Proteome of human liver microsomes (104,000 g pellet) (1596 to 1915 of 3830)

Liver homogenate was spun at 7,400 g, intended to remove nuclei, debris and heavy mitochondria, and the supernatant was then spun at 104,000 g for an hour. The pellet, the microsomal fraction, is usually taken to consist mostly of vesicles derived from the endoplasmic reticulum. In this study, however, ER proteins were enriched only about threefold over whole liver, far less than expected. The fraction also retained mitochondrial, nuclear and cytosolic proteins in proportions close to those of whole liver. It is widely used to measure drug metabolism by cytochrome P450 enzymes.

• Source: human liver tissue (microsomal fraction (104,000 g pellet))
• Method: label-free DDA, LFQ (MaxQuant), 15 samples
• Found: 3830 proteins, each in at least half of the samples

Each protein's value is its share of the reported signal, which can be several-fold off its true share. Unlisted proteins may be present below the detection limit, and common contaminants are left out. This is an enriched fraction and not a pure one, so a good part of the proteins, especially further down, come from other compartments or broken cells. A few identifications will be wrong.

Symbol	Protein name	Amount (ppm)	Detected in	Known location
SLC16A2	Monocarboxylate transporter 8	51	15/15	cell membrane and apical cell membrane
AKR7A2	Aflatoxin B1 aldehyde reductase member 2	51	15/15	mitochondrion and Golgi
SYNJ2BP	Synaptojanin-2-binding protein	51	15/15	mitochondrion
IGSF8	Immunoglobulin superfamily member 8	51	15/15	cell membrane
HIBADH	3-hydroxyisobutyrate dehydrogenase, mitochondrial	50	15/15	mitochondrion
CSTB	Cystatin-B	50	15/15	cytoplasm and nucleus
ABCF1	ATP-binding cassette sub-family F member 1	50	15/15	cytoplasm and nucleus
CARHSP1	Calcium-regulated heat-stable protein 1	50	15/15	cytoplasm and p-body
METAP2	Methionine aminopeptidase 2	50	15/15	cytoplasm
TMEM258	Dolichyl-diphosphooligosaccharide--protein glycosyltransferase subunit TMEM258	50	15/15	membrane and endoplasmic reticulum
MVK	Mevalonate kinase	50	15/15	cytoplasm and peroxisome
TFG	Protein TFG	50	15/15	endoplasmic reticulum
RUVBL1	RuvB-like 1	50	15/15	nucleus and nucleoplasm
MT-ND5	NADH-ubiquinone oxidoreductase chain 5	50	15/15	mitochondrion
GALE	UDP-glucose 4-epimerase	50	15/15	
CUL3	Cullin-3	50	15/15	nucleus and Golgi
SNX1	Sorting nexin-1	50	15/15	endosome membrane and Golgi
NECAP2	Adaptin ear-binding coat-associated protein 2	50	15/15	cytoplasmic vesicle and clathrin-coated vesicle membrane
TRAP1	Heat shock protein 75 kDa, mitochondrial	49	15/15	mitochondrion
HEXA	Beta-hexosaminidase subunit alpha	49	15/15	lysosome
UGT1A3	UDP-glucuronosyltransferase 1A3	49	15/15	endoplasmic reticulum
GCDH	Glutaryl-CoA dehydrogenase, mitochondrial	49	15/15	mitochondrion
FGL1	Fibrinogen-like protein 1	49	15/15	secreted
RHOT2	Mitochondrial Rho GTPase 2	49	15/15	mitochondrion
GET3	ATPase GET3	49	15/15	cytoplasm and endoplasmic reticulum
SELENOF	Selenoprotein F	49	15/15	endoplasmic reticulum
DAO	D-amino-acid oxidase	49	15/15	peroxisome and cytoplasm
PIK3AP1	Phosphoinositide 3-kinase adapter protein 1	49	15/15	cytoplasm and cell membrane
ARHGDIB	Rho GDP-dissociation inhibitor 2	49	15/15	cytoplasm and cytosol
BPHL	Serine hydrolase BPHL	49	15/15	mitochondrion
STAT2	Signal transducer and activator of transcription 2	49	15/15	cytoplasm and nucleus
RUVBL2	RuvB-like 2	48	15/15	nucleus and nucleoplasm
COL6A1	Collagen alpha-1(VI) chain	48	15/15	secreted and extracellular space
CD82	CD82 antigen	48	15/15	cell membrane and cytoplasmic vesicle
TMEM245	Transmembrane protein 245	48	15/15	membrane
RAP2C/RAP2A	Ras-related protein Rap-2c	48	15/15	cytoplasm and recycling endosome membrane
TAGLN	Transgelin	48	15/15	cytoplasm
ASCC3	Activating signal cointegrator 1 complex subunit 3	48	15/15	nucleus and cytoplasm
EEA1	Early endosome antigen 1	48	15/15	cytoplasm and early endosome membrane
MMP9	Matrix metalloproteinase-9	48	15/15	secreted and extracellular space
ITGA2B	Integrin alpha-IIb	48	15/15	membrane
CCDC51	Mitochondrial potassium channel	48	15/15	mitochondrion
EDEM3	ER degradation-enhancing alpha-mannosidase-like protein 3	48	15/15	endoplasmic reticulum
LTA4H	Leukotriene A-4 hydrolase	48	15/15	cytoplasm
ARMC10	Armadillo repeat-containing protein 10	48	15/15	endoplasmic reticulum and mitochondrion
EIF2A	Eukaryotic translation initiation factor 2A	48	15/15	
CDC42BPB	Serine/threonine-protein kinase MRCK beta	48	15/15	cytoplasm and cell membrane
FCER1G	High affinity immunoglobulin epsilon receptor subunit gamma	48	15/15	cell membrane
ITGA5	Integrin alpha-5	48	15/15	cell membrane and cell junction
LARS1	Leucine--tRNA ligase, cytoplasmic	48	15/15	cytoplasm
RAD23A	UV excision repair protein RAD23 homolog A	48	15/15	nucleus
TOMM6	Mitochondrial import receptor subunit TOM6 homolog	48	15/15	mitochondrion
PRTN3	Proteinase 3	47	15/15	
CAD	Multifunctional protein CAD	47	15/15	cytoplasm and nucleus
ERMP1	Endoplasmic reticulum metallopeptidase 1	47	15/15	endoplasmic reticulum
PTDSS1	Phosphatidylserine synthase 1	47	15/15	endoplasmic reticulum
SEC23B	Protein transport protein Sec23B	47	15/15	cytoplasmic vesicle and copii-coated vesicle membrane
PSMD5	26S proteasome non-ATPase regulatory subunit 5	47	15/15	
BAG6	Large proline-rich protein BAG6	47	15/15	cytoplasm and cytosol
TNS2	Tensin-2	47	15/15	cell junction and focal adhesion
CD74	HLA class II histocompatibility antigen gamma chain	47	15/15	cell membrane and endoplasmic reticulum
OLA1	Obg-like ATPase 1	47	15/15	cytoplasm and nucleus
STX7	Syntaxin-7	47	15/15	early endosome membrane
GBF1	Golgi-specific brefeldin A-resistance guanine nucleotide exchange factor 1	47	15/15	Golgi and endoplasmic reticulum
NARS1	Asparagine--tRNA ligase, cytoplasmic	47	15/15	cytoplasm
DDX19B	ATP-dependent RNA helicase DDX19B	47	15/15	cytoplasm and nucleus
ARHGEF10L	Rho guanine nucleotide exchange factor 10-like protein	47	15/15	cytoplasm
TMEM30A	Cell cycle control protein 50A	47	15/15	membrane and cell membrane
ELAVL1	ELAV-like protein 1	47	15/15	cytoplasm and nucleus
KHDRBS1	KH domain-containing, RNA-binding, signal transduction-associated protein 1	47	15/15	nucleus and cytoplasm
ABCB8	Mitochondrial potassium channel ATP-binding subunit	46	15/15	mitochondrion
PNP	Purine nucleoside phosphorylase	46	15/15	cytoplasm
B3GAT3	Galactosylgalactosylxylosylprotein 3-beta-glucuronosyltransferase 3	46	15/15	Golgi
SRSF1	Serine/arginine-rich splicing factor 1	46	15/15	cytoplasm and nucleus
FUNDC2	FUN14 domain-containing protein 2	46	15/15	mitochondrion and nucleus
TMX2	Thioredoxin-related transmembrane protein 2	46	15/15	endoplasmic reticulum and mitochondrion
CIRBP	Cold-inducible RNA-binding protein	46	15/15	nucleus and nucleoplasm
TBC1D17	TBC1 domain family member 17	46	15/15	cytoplasmic vesicle and autophagosome
C1QBP	Complement component 1 Q subcomponent-binding protein, mitochondrial	46	15/15	mitochondrion and nucleus
RAB32	Ras-related protein Rab-32	46	15/15	mitochondrion and cytoplasmic vesicle
TUBA4A	Tubulin alpha-4A chain	46	15/15	cytoplasm and cytoskeleton
IARS2	Isoleucine--tRNA ligase, mitochondrial	46	15/15	mitochondrion
AP3B1	AP-3 complex subunit beta-1	46	15/15	cytoplasmic vesicle and clathrin-coated vesicle membrane
LDHD	Probable D-lactate dehydrogenase, mitochondrial	46	15/15	mitochondrion
PROS1	Vitamin K-dependent protein S	46	15/15	secreted
GNAQ	Guanine nucleotide-binding protein G(q) subunit alpha	46	15/15	cell membrane and Golgi
SERPINF2	Alpha-2-antiplasmin	46	15/15	secreted
LYN	Tyrosine-protein kinase Lyn	46	15/15	cell membrane and nucleus
PDHX	Pyruvate dehydrogenase protein X component, mitochondrial	46	15/15	mitochondrion
SERPINA5	Plasma serine protease inhibitor	46	15/15	secreted and extracellular space
CCDC93	Coiled-coil domain-containing protein 93	46	15/15	early endosome
BCO2	Carotenoid-cleaving dioxygenase, mitochondrial	46	15/15	mitochondrion
NDUFV3	NADH dehydrogenase [ubiquinone] flavoprotein 3, mitochondrial	46	15/15	mitochondrion
ABCD4	Lysosomal cobalamin transporter ABCD4	45	15/15	endoplasmic reticulum and lysosome
BTF3L4	Transcription factor BTF3 homolog 4	45	15/15	
ADK	Adenosine kinase	45	15/15	nucleus and cytoplasm
TOMM20	Mitochondrial import receptor subunit TOM20 homolog	45	15/15	mitochondrion
MTX2	Metaxin-2	45	15/15	mitochondrion
GOSR2	Golgi SNAP receptor complex member 2	45	15/15	Golgi and endoplasmic reticulum
AHSG	Alpha-2-HS-glycoprotein	45	15/15	secreted
POLDIP2	Polymerase delta-interacting protein 2	45	15/15	mitochondrion and nucleus
SSBP1	Single-stranded DNA-binding protein, mitochondrial	45	15/15	mitochondrion
HNRNPH2	Heterogeneous nuclear ribonucleoprotein H2	45	15/15	nucleus and nucleoplasm
SNX6	Sorting nexin-6	45	15/15	early endosome and early endosome membrane
EPB41L2	Band 4.1-like protein 2	45	15/15	cytoplasm and cytoskeleton
MICOS10	MICOS complex subunit MIC10	45	15/15	mitochondrion
ARF5	ADP-ribosylation factor 5	45	15/15	Golgi and cytoplasm
HDGF	Hepatoma-derived growth factor	45	15/15	nucleus and cytoplasm
RBP5	Retinol-binding protein 5	45	15/15	cytoplasm
UBE2V2	Ubiquitin-conjugating enzyme E2 variant 2	45	15/15	
NDUFS5	NADH dehydrogenase [ubiquinone] iron-sulfur protein 5	45	15/15	mitochondrion
LDAH	Lipid droplet-associated hydrolase	45	15/15	lipid droplet and endoplasmic reticulum
C8orf82	UPF0598 protein C8orf82	45	15/15	
RAB5B	Ras-related protein Rab-5B	45	15/15	cell membrane and early endosome membrane
ABCB10	ATP-binding cassette sub-family B member 10, mitochondrial	45	15/15	mitochondrion
HABP2	Factor VII-activating protease	44	15/15	secreted
MYO18A	Unconventional myosin-XVIIIa	44	15/15	Golgi and cytoplasm
PTGES3	Prostaglandin E synthase 3	44	15/15	cytoplasm
SPRYD4	SPRY domain-containing protein 4	44	15/15	
ZC3H15	Zinc finger CCCH domain-containing protein 15	44	15/15	cytoplasm and nucleus
CMAS	N-acylneuraminate cytidylyltransferase	44	15/15	nucleus
COASY	Bifunctional coenzyme A synthase	44	15/15	cytoplasm and mitochondrion
NDUFB3	NADH dehydrogenase [ubiquinone] 1 beta subcomplex subunit 3	44	15/15	mitochondrion
RALA	Ras-related protein Ral-A	44	15/15	cell membrane and cleavage furrow
TIMM50	Mitochondrial import inner membrane translocase subunit TIM50	44	15/15	mitochondrion and nucleus
MT-ND1	NADH-ubiquinone oxidoreductase chain 1	44	15/15	mitochondrion
FUBP3	Far upstream element-binding protein 3	44	15/15	nucleus
VIL1	Villin-1	44	15/15	cytoplasm and cytoskeleton
ABCB1	ATP-dependent translocase ABCB1	44	15/15	cell membrane and apical cell membrane
RAB3GAP2	Rab3 GTPase-activating protein non-catalytic subunit	44	15/15	cytoplasm and endoplasmic reticulum
BAG2	BAG family molecular chaperone regulator 2	43	15/15	
PARVA	Alpha-parvin	43	15/15	cell junction and focal adhesion
ACSM5	Acyl-coenzyme A synthetase ACSM5, mitochondrial	43	15/15	mitochondrion
SLC13A5	Na(+)/citrate cotransporter	43	15/15	cell membrane
ATP6V1E1	V-type proton ATPase subunit E 1	43	15/15	apical cell membrane and cytoplasmic vesicle
SUB1	Activated RNA polymerase II transcriptional coactivator p15	43	15/15	nucleus
SNRNP70	U1 small nuclear ribonucleoprotein 70 kDa	43	15/15	nucleus and nucleoplasm
EIF5	Eukaryotic translation initiation factor 5	43	15/15	cytoplasm
APEX1	DNA repair nuclease/redox regulator APEX1	43	15/15	nucleus and nucleolus
VPS26B	Vacuolar protein sorting-associated protein 26B	43	15/15	cytoplasm and membrane
LMAN2L	VIP36-like protein	43	15/15	endoplasmic reticulum and Golgi
ALCAM	CD166 antigen	43	15/15	cell membrane and cell projection
FDPS	Farnesyl pyrophosphate synthase	43	15/15	cytoplasm
TOR1A	Torsin-1A	43	15/15	endoplasmic reticulum and nucleus
PDCD4	Programmed cell death protein 4	43	15/15	nucleus and cytoplasm
PPP6R2	Serine/threonine-protein phosphatase 6 regulatory subunit 2	43	15/15	cytoplasm
CISD3	CDGSH iron-sulfur domain-containing protein 3, mitochondrial	43	15/15	mitochondrion
CORO1A	Coronin-1A	43	15/15	cytoplasm and cytoskeleton
CSRP1	Cysteine and glycine-rich protein 1	43	15/15	nucleus
EIF5B	Eukaryotic translation initiation factor 5B	42	15/15	cytoplasm
IGKV1-33/IGKV1D-33/IGKV1-17/…	Immunoglobulin kappa variable 1-33	42	15/15	secreted and cell membrane
ECHDC3	Enoyl-CoA hydratase domain-containing protein 3, mitochondrial	42	15/15	mitochondrion
EIF4B	Eukaryotic translation initiation factor 4B	42	15/15	
NDUFC2/NDUFC2-KCTD14	NADH dehydrogenase [ubiquinone] 1 subunit C2	42	15/15	mitochondrion
EIF4H	Eukaryotic translation initiation factor 4H	42	15/15	cytoplasm and perinuclear region
CIDEB	Lipid transferase CIDEB	42	15/15	lipid droplet and endoplasmic reticulum
MAL2	Protein MAL2	42	15/15	cell membrane and apical cell membrane
PYM1	Partner of Y14 and mago	42	15/15	cytoplasm and nucleus
SLC35A3	UDP-N-acetylglucosamine transporter	42	15/15	Golgi
TOMM22	Mitochondrial import receptor subunit TOM22 homolog	42	15/15	mitochondrion
GPNMB	Transmembrane glycoprotein NMB	42	15/15	cell membrane and melanosome membrane
CPD	Carboxypeptidase D	42	15/15	cell membrane
PDLIM5	PDZ and LIM domain protein 5	42	15/15	postsynaptic density and presynapse
GNPAT	Dihydroxyacetone phosphate acyltransferase	42	15/15	peroxisome
ANO1	Anoctamin-1	41	15/15	apical cell membrane and presynapse
PCK1	Phosphoenolpyruvate carboxykinase, cytosolic [GTP]	41	15/15	cytoplasm and cytosol
AKAP1	A-kinase anchor protein 1, mitochondrial	41	15/15	mitochondrion
LIPA	Lysosomal acid lipase/cholesteryl ester hydrolase	41	15/15	lysosome
RPL39P5/RPL39	Putative ribosomal protein eL39-like 5	41	14/15	
DNPH1	5-hydroxymethyl-dUMP N-hydrolase	41	15/15	cytoplasm and nucleus
MYO6	Unconventional myosin-VI	41	15/15	Golgi and nucleus
ELOVL5	Very long chain fatty acid elongase 5	41	15/15	endoplasmic reticulum and cell projection
OAS2	2'-5'-oligoadenylate synthase 2	41	15/15	cytoplasm and perinuclear region
FKBP15	FK506-binding protein 15	41	15/15	cytoplasm and cell projection
CLIC1	Chloride intracellular channel protein 1	41	15/15	nucleus and cytoplasm
NAGS	N-acetylglutamate synthase, mitochondrial	41	15/15	mitochondrion
TXNRD1	Thioredoxin reductase 1, cytoplasmic	41	15/15	cytoplasm and nucleus
NCSTN	Nicastrin	41	15/15	membrane and cytoplasmic vesicle membrane
DDX5	Probable ATP-dependent RNA helicase DDX5	41	15/15	nucleus and nucleolus
MAIP1	m-AAA protease-interacting protein 1, mitochondrial	41	15/15	mitochondrion
YWHAH	14-3-3 protein eta	40	15/15	
CAPRIN1	Caprin-1	40	15/15	cytoplasm and cytoplasmic ribonucleoprotein granule
PPP2R2A	Serine/threonine-protein phosphatase 2A 55 kDa regulatory subunit B alpha isoform	40	15/15	
GSTT1	Glutathione S-transferase theta-1	40	15/15	cytoplasm
YWHAQ	14-3-3 protein theta	40	15/15	cytoplasm
MST1	Hepatocyte growth factor-like protein	40	15/15	secreted
HNMT	Histamine N-methyltransferase	40	15/15	cytoplasm
VPS45	Vacuolar protein sorting-associated protein 45	40	15/15	Golgi and endosome membrane
SIL1	Nucleotide exchange factor SIL1	40	15/15	endoplasmic reticulum
MIOS	GATOR2 complex protein MIOS	40	15/15	lysosome
ABCB6	ATP-binding cassette sub-family B member 6	40	15/15	cell membrane and mitochondrion
ALG6	Dolichyl pyrophosphate Man9GlcNAc2 alpha-1,3-glucosyltransferase	40	15/15	endoplasmic reticulum
PARP14	Protein mono-ADP-ribosyltransferase PARP14	40	15/15	nucleus and cytoplasm
PPT1	Palmitoyl-protein thioesterase 1	40	15/15	lysosome and secreted
COPZ1	Coatomer subunit zeta-1	40	15/15	cytoplasm and Golgi
SLC33A1	Acetyl-coenzyme A transporter 1	40	15/15	endoplasmic reticulum
S100A11	Protein S100-A11	40	15/15	cytoplasm and nucleus
SIAE	Sialate O-acetylesterase	40	15/15	lysosome and cytoplasm
PNPT1	Polyribonucleotide nucleotidyltransferase 1, mitochondrial	40	15/15	cytoplasm and mitochondrion
GLRX	Glutaredoxin-1	40	13/15	cytoplasm
SERPINF1	Pigment epithelium-derived factor	40	15/15	secreted and melanosome
TWF2	Twinfilin-2	40	15/15	cytoplasm and cytoskeleton
NUDT16	U8 snoRNA-decapping enzyme	40	15/15	nucleus and nucleoplasm
AKR1C2	Aldo-keto reductase family 1 member C2	39	15/15	cytoplasm and cytosol
PLIN3	Perilipin-3	39	15/15	lipid droplet and endosome membrane
F5	Coagulation factor V	39	15/15	secreted
UBQLN1	Ubiquilin-1	39	15/15	cytoplasm and nucleus
CD59	CD59 glycoprotein	39	14/15	cell membrane and secreted
UFC1	Ubiquitin-fold modifier-conjugating enzyme 1	39	15/15	
STX8	Syntaxin-8	39	15/15	membrane
SELENOI	Ethanolaminephosphotransferase 1	39	15/15	endoplasmic reticulum
RMDN1	Regulator of microtubule dynamics protein 1	39	15/15	cytoplasm and cytoskeleton
F11R	Junctional adhesion molecule A	39	15/15	cell junction and tight junction
LARP1	La-related protein 1	39	15/15	cytoplasm and cytoplasmic granule
CSE1L	Exportin-2	39	15/15	cytoplasm and nucleus
ARFGEF2	Brefeldin A-inhibited guanine nucleotide-exchange protein 2	39	15/15	cytoplasm and membrane
EIF1/EIF1B	Eukaryotic translation initiation factor 1	39	15/15	cytoplasm
ARHGEF40	Rho guanine nucleotide exchange factor 40	39	15/15	cytoplasm
CHCHD4	Mitochondrial intermembrane space import and assembly protein 40	39	15/15	mitochondrion
BDH2	Dehydrogenase/reductase SDR family member 6	39	15/15	cytoplasm
L2HGDH	L-2-hydroxyglutarate dehydrogenase, mitochondrial	39	15/15	mitochondrion
AMDHD1	Probable imidazolonepropionase	39	15/15	
TIMM44	Mitochondrial import inner membrane translocase subunit TIM44	39	15/15	mitochondrion
CCDC90B	Coiled-coil domain-containing protein 90B, mitochondrial	38	15/15	mitochondrion
AGPAT5	1-acyl-sn-glycerol-3-phosphate acyltransferase epsilon	38	15/15	endoplasmic reticulum and nucleus
VNN1	Pantetheinase	38	15/15	cell membrane
PPA2	Inorganic pyrophosphatase 2, mitochondrial	38	15/15	mitochondrion
LPCAT2	Lysophosphatidylcholine acyltransferase 2	38	15/15	endoplasmic reticulum and Golgi
UBE2D3/UBE2D2	Ubiquitin-conjugating enzyme E2 D3	38	14/15	cell membrane and endosome membrane
PEX3	Peroxisomal biogenesis factor 3	38	15/15	peroxisome
ABCB7	Iron-sulfur clusters transporter ABCB7, mitochondrial	38	15/15	mitochondrion
AZU1	Azurocidin	38	15/15	cytoplasmic granule membrane
ARL1	ADP-ribosylation factor-like protein 1	38	15/15	Golgi and membrane
NDUFB7	NADH dehydrogenase [ubiquinone] 1 beta subcomplex subunit 7	38	15/15	mitochondrion
SCO2	Protein SCO2 homolog, mitochondrial	38	15/15	mitochondrion
NLRX1	NLR family member X1	37	15/15	mitochondrion
ERAP2	Endoplasmic reticulum aminopeptidase 2	37	15/15	endoplasmic reticulum
CLPB	Mitochondrial disaggregase	37	15/15	mitochondrion
TXLNA	Alpha-taxilin	37	15/15	
SRSF5	Serine/arginine-rich splicing factor 5	37	15/15	nucleus
AGPAT1	1-acyl-sn-glycerol-3-phosphate acyltransferase alpha	37	15/15	endoplasmic reticulum
EHD4	EH domain-containing protein 4	37	15/15	early endosome membrane and recycling endosome membrane
FXR1	RNA-binding protein FXR1	37	15/15	cytoplasm and cytoplasmic ribonucleoprotein granule
FCGR3A/FCGR3B	Low affinity immunoglobulin gamma Fc region receptor III-A	37	15/15	cell membrane and secreted
PDXK	Pyridoxal kinase	37	15/15	cytoplasm and cytosol
ATP6V1C1	V-type proton ATPase subunit C 1	37	15/15	cytoplasmic vesicle and secretory vesicle
KIAA2013	Uncharacterized protein KIAA2013	37	15/15	membrane
MAP1S	Microtubule-associated protein 1S	37	15/15	nucleus and cytoplasm
SLC30A1	Proton-coupled zinc antiporter SLC30A1	37	15/15	cell membrane and basolateral cell membrane
ISOC2	Isochorismatase domain-containing protein 2	37	15/15	cytoplasm and nucleus
CLIC4	Chloride intracellular channel protein 4	36	15/15	cytoplasm and cytoskeleton
STX4	Syntaxin-4	36	15/15	cell membrane and cell projection
RALY	RNA-binding protein Raly	36	15/15	nucleus
TTC38	Tetratricopeptide repeat protein 38	36	15/15	
KCTD12	BTB/POZ domain-containing protein KCTD12	36	15/15	presynaptic cell membrane and postsynaptic cell membrane
QPCTL	Glutaminyl-peptide cyclotransferase-like protein	36	15/15	Golgi
HLA-DPB1	HLA class II histocompatibility antigen, DP beta 1 chain	36	15/15	cell membrane and endoplasmic reticulum
CHMP6	Charged multivesicular body protein 6	36	15/15	endomembrane system and endosome membrane
GSR	Glutathione reductase, mitochondrial	36	15/15	mitochondrion and cytoplasm
CA14	Carbonic anhydrase 14	36	15/15	membrane
SLC29A1	Equilibrative nucleoside transporter 1	36	15/15	basolateral cell membrane and apical cell membrane
H1-0	Histone H1.0	36	15/15	nucleus and chromosome
EIF4G2	Eukaryotic translation initiation factor 4 gamma 2	36	15/15	
GLRX3	Glutaredoxin-3	36	15/15	cytoplasm and cytosol
ARHGAP1	Rho GTPase-activating protein 1	36	15/15	cytoplasm
CEPT1	Choline/ethanolaminephosphotransferase 1	36	15/15	endoplasmic reticulum and nucleus
GNPNAT1	Glucosamine 6-phosphate N-acetyltransferase	36	15/15	Golgi and endosome membrane
SLC26A1	Sulfate anion transporter 1	36	15/15	cell membrane and basolateral cell membrane
TMEM82	Transmembrane protein 82	36	15/15	membrane
DMD	Dystrophin	36	15/15	cell membrane and sarcolemma
EIF2AK2	Interferon-induced, double-stranded RNA-activated protein kinase	36	15/15	cytoplasm and nucleus
C1QA	Complement C1q subcomponent subunit A	35	15/15	secreted and cell surface
DOLPP1	Dolichyldiphosphatase 1	35	15/15	endoplasmic reticulum
FAM3C	Protein FAM3C	35	15/15	secreted and cytoplasmic vesicle
LIME1	Lck interacting transmembrane adaptor 1	35	15/15	
RAB33B	Ras-related protein Rab-33B	35	15/15	Golgi and preautophagosomal structure membrane
SRSF7	Serine/arginine-rich splicing factor 7	35	15/15	nucleus and cytoplasm
TACO1	Translational activator of cytochrome c oxidase 1	35	15/15	mitochondrion
AP1S1	AP-1 complex subunit sigma-1A	35	15/15	Golgi and cytoplasmic vesicle membrane
SCAMP3	Secretory carrier-associated membrane protein 3	35	15/15	membrane
FDXR	NADPH:adrenodoxin oxidoreductase, mitochondrial	35	15/15	mitochondrion
STXBP3	Syntaxin-binding protein 3	35	15/15	cytoplasm and cytosol
ABHD2	Monoacylglycerol lipase ABHD2	35	15/15	cell projection and cilium
LY75/CD302	Lymphocyte antigen 75	35	15/15	membrane
DNAJB2	DnaJ homolog subfamily B member 2	35	15/15	cytoplasm and nucleus
PCBP2	Poly(rC)-binding protein 2	35	15/15	nucleus and cytoplasm
SAA4	Serum amyloid A-4 protein	35	15/15	secreted
NPLOC4	Nuclear protein localization protein 4 homolog	35	15/15	cytoplasm and cytosol
ECE1	Endothelin-converting enzyme 1	35	15/15	cell membrane
EXOC4	Exocyst complex component 4	34	15/15	midbody and midbody ring
C8B	Complement component C8 beta chain	34	15/15	secreted and target cell membrane
SDS	L-serine dehydratase/L-threonine deaminase	34	15/15	cytoplasm
NIT1	Deaminated glutathione amidase	34	15/15	mitochondrion and cytoplasm
CYP39A1	24-hydroxycholesterol 7-alpha-hydroxylase	34	15/15	endoplasmic reticulum and microsome membrane
CD99	CD99 antigen	34	14/15	membrane
MT-ND4	NADH-ubiquinone oxidoreductase chain 4	34	15/15	mitochondrion
LAMTOR3	Ragulator complex protein LAMTOR3	34	15/15	late endosome membrane
ALG11	GDP-Man:Man(3)GlcNAc(2)-PP-Dol alpha-1,2-mannosyltransferase	34	15/15	endoplasmic reticulum
ATIC	Bifunctional purine biosynthesis protein ATIC	34	15/15	cytoplasm and cytosol
FCN3	Ficolin-3	34	15/15	secreted
VPS13A	Intermembrane lipid transfer protein VPS13A	34	15/15	mitochondrion and endoplasmic reticulum
BST2	Bone marrow stromal antigen 2	34	15/15	Golgi and cell membrane
MYO1D	Unconventional myosin-Id	34	15/15	cytoplasm and perikaryon
BOK	Bcl-2-related ovarian killer protein	34	15/15	mitochondrion and endoplasmic reticulum
GOLM2	Protein GOLM2	34	15/15	membrane
MARCHF5	E3 ubiquitin-protein ligase MARCHF5	34	15/15	mitochondrion and endoplasmic reticulum
TAT	Tyrosine aminotransferase	34	15/15	
CLPX	ATP-dependent clpX-like chaperone, mitochondrial	34	15/15	mitochondrion
PTPRF	Receptor-type tyrosine-protein phosphatase F	34	15/15	membrane
JUP	Junction plakoglobin	34	15/15	cell junction and adherens junction
YIF1A	Protein YIF1A	34	15/15	endoplasmic reticulum and Golgi
SPTBN2	Spectrin beta chain, non-erythrocytic 2	33	15/15	cytoplasm and cytoskeleton
BCHE	Cholinesterase	33	15/15	secreted
LEMD2	LEM domain-containing protein 2	33	15/15	nucleus and cytoplasm
RRAS	Ras-related protein R-Ras	33	15/15	cell membrane
VAMP3/VAMP2	Vesicle-associated membrane protein 3	33	15/15	early endosome membrane and recycling endosome membrane
HTRA2	Serine protease HTRA2, mitochondrial	33	15/15	mitochondrion and endoplasmic reticulum
LGMN	Legumain	33	15/15	lysosome
LRG1	Leucine-rich alpha-2-glycoprotein	33	15/15	secreted
HARS1	Histidine--tRNA ligase, cytoplasmic	33	15/15	cytoplasm